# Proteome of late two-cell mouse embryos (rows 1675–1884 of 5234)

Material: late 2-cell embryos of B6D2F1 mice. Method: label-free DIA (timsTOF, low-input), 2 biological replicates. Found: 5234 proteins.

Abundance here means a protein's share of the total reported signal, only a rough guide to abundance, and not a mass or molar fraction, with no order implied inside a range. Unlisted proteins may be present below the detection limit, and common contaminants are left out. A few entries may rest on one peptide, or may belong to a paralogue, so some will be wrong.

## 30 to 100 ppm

  Abcc1
  Abcf1
  Abcf2
  Abhd13
  Abhd4
  Acad9
  Acot3
  Actl6a
  Acyp1
  Adar
  Adgrg1
  Aimp2
  Ampd2
  Anln
  Ap2s1
  Apoe
  Appl1
  Asf1b
  Atp6ap1
  Atp6v0c
  Aurka
  Bcap29
  Bcap31
  Bloc1s5
  Bpnt1
  Camsap1
  Capns1
  Carm1
  Carmil1
  Cbr4
  Cbx1
  Cd2bp2
  Cgnl1
  Chkb
  Chmp5
  Clip4
  Cnot7
  Cnpy4
  Cog7
  Crabp2
  Cttnbp2nl
  Dcun1d5
  Dcxr
  Ddhd2
  Ddx27
  Ddx46
  Depdc7
  Dipk1a
  Dlgap4
  Dnajb11
  Dnajc19
  Dtymk
  Dynlrb1
  Echdc1
  Ergic3
  Erlec1
  Fbxo38
  Fbxo7
  Fnta
  Fyco1
  Galnt2
  Glce
  Golga2
  Golm1
  Gorasp2
  Gss
  Gstk1
  Gtf2e2
  Gtse1
  Hectd3
  Hnrnpm
  Hpdl
  Hras
  Hscb
  Htt
  Isoc1
  Itgb1
  Itpa
  Jpt1
  Kif2c
  Kit
  Klf17
  Kpna3
  Lamtor3
  Larp1
  Larp4
  Lclat1
  Ldhd
  Lig4
  Lrrc8e
  Magoh
  Manf
  Map1b
  Map3k4
  Map4k5
  Mff
  Mgat4a
  Micos10
  Mpc1
  Mtnd4
  Myl6
  Nae1
  Naprt
  Natd1
  Naxd
  Ncln
  Ndufv2
  Necap1
  Ninj2
  Nit2
  Nrbp1
  Nsun2
  Nup155
  Nup35
  Nup85
  Oog2
  Paqr6
  Pbdc1
  Pcnp
  Pdap1
  Pdia5
  Pelo
  Pex1
  Pfdn1
  Pigk
  Pin4
  Pip4k2a
  Pmpca
  Poldip2
  Ppif
  Ppil1
  Ppp2r2d
  Ppp5c
  Prdx6
  Prkag1
  Psma5
  Psmc5
  Psmd12
  Psmd4
  Psme3ip1
  Psmg1
  Ptbp1
  Ptgfrn
  Pym1
  Uncharacterized protein KIAA0930 homolog (Q3UE31)
  Rabac1
  Rabif
  Rdh11
  Retreg3
  Rimkla
  Rnf170
  Rnf185
  Rock1
  Rpl10a
  Rps27
  Rps6ka1
  RTRAF
  Samhd1
  Scamp3
  Sccpdh
  Sec62
  Sec63
  Selenow
  Sephs2
  Sergef
  Slc12a7
  Slc34a2
  Slc35b2
  Slc45a3
  Smap1
  Smarca5
  Smc2
  Snap29
  Spats2
  Spcs1
  Ssh3
  Stmn1
  Strip1
  Stxbp2
  Tbc1d9b
  Tet3
  Tex264
  Thumpd1
  Tk2
  Tm9sf3
  Tmem43
  Tmem63b
  Tpr
  Tprg1l
  Trappc11
  Trappc5
  Trappc6b
  Trnt1
  Tsfm
  Ttn
  Tulp3
  Txndc9
  Ubr3
  Uqcc2
  Vamp4
  Vcpip1
  Wasf2
  Wdr20
  Wdr37
  Yap1
  Ythdc1
  Zc3h12c
  Zfpl1
  Zfyve16
  Zfyve19